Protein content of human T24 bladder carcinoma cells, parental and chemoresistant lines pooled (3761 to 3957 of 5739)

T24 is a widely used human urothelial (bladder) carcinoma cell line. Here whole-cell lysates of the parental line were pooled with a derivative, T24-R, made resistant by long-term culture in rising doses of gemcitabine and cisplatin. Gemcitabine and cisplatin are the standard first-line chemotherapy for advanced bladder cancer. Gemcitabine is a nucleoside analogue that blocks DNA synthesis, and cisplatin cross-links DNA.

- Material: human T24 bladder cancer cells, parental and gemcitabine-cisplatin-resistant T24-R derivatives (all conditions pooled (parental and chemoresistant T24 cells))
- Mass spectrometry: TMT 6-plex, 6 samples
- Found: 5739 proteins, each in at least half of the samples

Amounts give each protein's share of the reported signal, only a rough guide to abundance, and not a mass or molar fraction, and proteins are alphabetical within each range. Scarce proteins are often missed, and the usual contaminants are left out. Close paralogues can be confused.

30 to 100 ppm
Gene	Protein
A0A1V0E3X9	Antigen peptide transporter 1
A8K1M4	Protein MIS12 homolog
A8K201	RRP15-like protein
A8K4M5	Cyclin-T1
AARS2	Alanine--tRNA ligase, mitochondrial
ACBD5	Acyl-CoA-binding domain-containing protein 5
ACOX1	Peroxisomal acyl-coenzyme A oxidase 1
AJUBA	LIM domain-containing protein ajuba
AKAP11	A-kinase anchor protein 11
AKAP17A	A-kinase anchor protein 17A
AKR1C1	Aldo-keto reductase family 1 member C1
AP1AR	AP-1 complex-associated regulatory protein
AP1G2	AP-1 complex subunit gamma-like 2
APAF1	Apoptotic protease-activating factor 1
ARPP19	cAMP-regulated phosphoprotein 19
ATP6AP2	Renin receptor
ATRIP	ATR-interacting protein
B3KMX6	cDNA FLJ12864 fis, clone NT2RP2003604, highly similar to Alpha-catulin
B3KSS4	cDNA FLJ36858 fis, clone ASTRO2015185, highly similar to POLIOVIRUS RECEPTOR
B3KTT0	cDNA FLJ38675 fis, clone IMR322000243, highly similar to Nucleoporin Nup43
B3KWP3	cDNA FLJ43503 fis, clone PEBLM2006215, highly similar to Mitochondrial folate transporter/carrier
B3KY04	cDNA FLJ46506 fis, clone THYMU3030752, highly similar to BTB/POZ domain-containing protein KCTD12
B4DEZ1	Exocyst complex component
B4DHV9	cDNA FLJ59258, highly similar to Grave disease carrier protein
B4DP77	28S ribosomal protein S10, mitochondrial
B4E2S3	cDNA FLJ56561
B7Z7Y3	cDNA FLJ61618, highly similar to Discoidin, CUB and LCCL domain-containing protein 2
BCAT2	Branched-chain-amino-acid aminotransferase
BLOC1S1	Biogenesis of lysosome-related organelles complex 1 subunit 1
BLOC1S2	Biogenesis of lysosome-related organelles complex 1 subunit 2
BLOC1S3	Biogenesis of lysosome-related organelles complex 1 subunit 3
BRAP	BRCA1-associated protein
C12orf43	Protein CUSTOS
C15orf24	ER membrane protein complex subunit 7
C1orf19	Chromosome 1 open reading frame 19, isoform CRA_c
C9orf78	Splicing factor C9orf78
CAMK2D	Calcium/calmodulin-dependent protein kinase type II subunit delta
CAMLG	Guided entry of tail-anchored proteins factor CAMLG
CASC3	Protein CASC3
CASK	Peripheral plasma membrane protein CASK
CCDC51	Mitochondrial potassium channel
CCNYL1	Cyclin-Y-like protein 1
CDC42EP1	Cdc42 effector protein 1
CEP97	Centrosomal protein of 97 kDa
CERS2	Ceramide synthase 2
CFDP1	Craniofacial development protein 1
CHAF1A	Chromatin assembly factor 1 subunit A
CHAF1B	Chromatin assembly factor 1 subunit B
CHCHD5	Coiled-coil-helix-coiled-coil-helix domain-containing protein 5
CHKA	Choline kinase alpha
CLCC1	Chloride channel CLIC-like protein 1
CLIP1	CAP-Gly domain-containing linker protein 1
CNPY4	Protein canopy homolog 4
COA3	Cytochrome c oxidase assembly factor 3 homolog, mitochondrial
COX19	Cytochrome c oxidase assembly protein COX19
CREBBP	CREB-binding protein
CRELD2	Protein disulfide isomerase CRELD2
CRIPT	Cysteine-rich PDZ-binding protein
DDX11	DDX11 protein
DERL1	Derlin
DESI1	Desumoylating isopeptidase 1
DKFZp434N1710	RING-type E3 ubiquitin transferase
DNAJC21	DnaJ homolog subfamily C member 21
DPH6	Diphthine--ammonia ligase
DUSP23	Dual specificity protein phosphatase 23
EPM2AIP1	EPM2A-interacting protein 1
F8A1	40-kDa huntingtin-associated protein
FAM86B1	Putative protein N-methyltransferase FAM86B1
FLJ00095	FLJ00095 protein
FOXK2	Forkhead box protein K2
FXN	Frataxin, mitochondrial
GON7	EKC/KEOPS complex subunit GON7
GPR177	GPR177 protein
H6QX63	Hepatocellular carcinoma related protein 2
HABP4	Intracellular hyaluronan-binding protein 4
HAGH	Hydroxyacylglutathione hydrolase, mitochondrial
hCG_2044836	HCG2044836, isoform CRA_a
HEATR6	HEAT repeat-containing protein 6
HEL-S-5	N-acyl-aliphatic-L-amino acid amidohydrolase
HLA-E	HLA class I histocompatibility antigen, alpha chain E
HMGN1	High-mobility group nucleosome binding domain 1
HNRNPA2B1	Heterogeneous nuclear ribonucleoproteins A2/B1
IBA57	Iron-sulfur cluster assembly factor IBA57, mitochondrial
ILF3	Interleukin enhancer-binding factor 3
INPP1	INPP1 protein
IRF3	Interferon regulatory factor 3
KDM2A	F-box and leucine-rich repeat protein 11, isoform CRA_a
KIFC3	Kinesin-like protein
LIG4	DNA ligase
LRRC14	Leucine-rich repeat-containing protein 14
LSM6	U6 snRNA-associated Sm-like protein LSm6
MBD1	Methyl-CpG-binding domain protein 1
MCUR1	Mitochondrial calcium uniporter regulator 1
MDIG	Bifunctional lysine-specific demethylase and histidyl-hydroxylase
MED22	Mediator of RNA polymerase II transcription subunit 22
METTL2B	tRNA N(3)-cytidine methyltransferase METTL2B
MFAP1	Microfibrillar-associated protein 1
MGMT	Methylated-DNA--protein-cysteine methyltransferase
MLLT1	Protein ENL
MOCOS	Molybdenum cofactor sulfurase
MPC2	Mitochondrial pyruvate carrier
MRM3	rRNA methyltransferase 3, mitochondrial
MRPL16	39S ribosomal protein L16, mitochondrial
MRPL20	Large ribosomal subunit protein bL20m
MRPS12	Mitochondrial ribosomal protein S12, isoform CRA_a
MRPS18A	39S ribosomal protein S18a, mitochondrial
MRPS33	28S ribosomal protein S33, mitochondrial
MSRB3	L-methionine (R)-S-oxide reductase
MTMR12	Myotubularin-related protein 12
MTMR2	Phosphatidylinositol-3,5-bisphosphate 3-phosphatase
NCS1	Neuronal calcium sensor 1
NDUFAF1	Complex I intermediate-associated protein 30, mitochondrial
NEU1	Exo-alpha-sialidase
NKAP	NF-kappa-B-activating protein
NTAQ1	Protein N-terminal glutamine amidohydrolase
NUDCD2	NudC domain-containing protein 2
NUPL2	Nucleoporin like 2
P15RS	Regulation of nuclear pre-mRNA domain-containing protein
PCLAF	PCNA-associated factor
PCNT	Pericentrin
PFN2	Profilin-2
PHLDB1	Pleckstrin homology-like domain family B member 1
PHRF1	PHD and RING finger domain-containing protein 1
PIGU	GPI-anchor transamidase component PIGU
PIP4K2B	Phosphatidylinositol 5-phosphate 4-kinase type-2 beta
PMM1	Phosphomannomutase
POLR1D	DNA-directed RNA polymerases I and III subunit RPAC2
POLRMT	DNA-directed RNA polymerase, mitochondrial
POM121	Nuclear envelope pore membrane protein POM 121
PPAN-P2RY11	HCG2039996
PPIG	Peptidyl-prolyl cis-trans isomerase G
PPP2R2D	Serine/threonine-protein phosphatase 2A 55 kDa regulatory subunit B delta isoform
PRAF2	PRA1 family protein
PRKAG1	5'-AMP-activated protein kinase subunit gamma-1
PTRHD1	Putative peptidyl-tRNA hydrolase PTRHD1
PTTG1IP	Pituitary tumor-transforming gene 1 protein-interacting protein
Q9H863	cDNA FLJ13924 fis, clone Y79AA1000540, weakly similar to CELL POLARITY PROTEIN TEA1
Q9NX12	Integral membrane protein 2
QRSL1	Glutamyl-tRNA(Gln) amidotransferase subunit A, mitochondrial
RAB23	RAB23, member RAS oncogene family, isoform CRA_a
RABL3	Rab-like protein 3
RAPGEF6	HCG1981012, isoform CRA_b
RASSF8	Ras association domain-containing protein 8
RBMS2	RNA-binding motif, single-stranded-interacting protein 2
RNF113A	E3 ubiquitin-protein ligase RNF113A
RNF2	E3 ubiquitin-protein ligase RING2
RPUSD4	RNA pseudouridylate synthase domain containing 4, isoform CRA_a
RRM2B	Ribonucleoside-diphosphate reductase subunit M2 B
RSBN1L	Lysine-specific demethylase RSBN1L
SAMD4B	Protein Smaug homolog 2
SCFD2	Sec1 family domain-containing protein 2
SETX	Probable helicase senataxin
SKA2	Spindle and kinetochore-associated protein 2
SLC20A1	Phosphate transporter
SLC25A29	Mitochondrial basic amino acids transporter
SLC30A7	Zinc transporter 7
SLC35A4	SLC35A4 upstream open reading frame protein
SNUPN	Snurportin-1
SOWAHC	Ankyrin repeat domain-containing protein SOWAHC
SOX9	Transcription factor SOX-9
SPC24	Kinetochore protein Spc24
SYT-SSX1	Fusion protein SYT-SSX1
TAF10	Transcription initiation factor TFIID subunit 10
TAOK2	Serine/threonine-protein kinase TAO2
TBC1D2B	TBC1 domain family, member 2B, isoform CRA_b
TCEAL5	Transcription elongation factor A protein-like 5
TCF20	Transcription factor 20
TERF2IP	Telomeric repeat-binding factor 2-interacting protein 1
TFRC	Transferrin receptor protein 1
TIMM29	Mitochondrial import inner membrane translocase subunit Tim29
TMEM201	Transmembrane protein 201
TOM1L2	TOM1-like protein 2
TOP3A	DNA topoisomerase 3-alpha
TP53RK	EKC/KEOPS complex subunit TP53RK
TRIM5	Tripartite motif-containing protein 5
TRMT1	tRNA (guanine(26)-N(2))-dimethyltransferase
TSC22D4	TSC22 domain family protein 4
TSPAN14	Tetraspanin-14
TUBAL3	Tubulin alpha chain-like 3
TXNL4A	Thioredoxin-like protein 4A
TXNL4B	Thioredoxin-like protein 4B
UBE2T	Ubiquitin-conjugating enzyme E2 T
UBL7	Ubiquitin-like 7 (Bone marrow stromal cell-derived), isoform CRA_a
UEVLD	Ubiquitin-conjugating enzyme E2 variant 3
UQCRQ	Cytochrome b-c1 complex subunit 8
URM1	Ubiquitin-related modifier 1
UTP3	Something about silencing protein 10
VTI1B	Vesicle transport through interaction with t-SNAREs homolog 1B
WDR62	WD repeat-containing protein 62
WWP2	E3 ubiquitin-protein ligase
XPC	Xeroderma pigmentosum complementation group C
YRDC	Threonylcarbamoyl-AMP synthase
YY1	Transcriptional repressor protein YY1
ZCCHC17	Zinc finger CCHC domain-containing protein 17
ZDHHC5	Palmitoyltransferase ZDHHC5
ZFP36L1	mRNA decay activator protein ZFP36
ZNF462	Zinc finger protein 462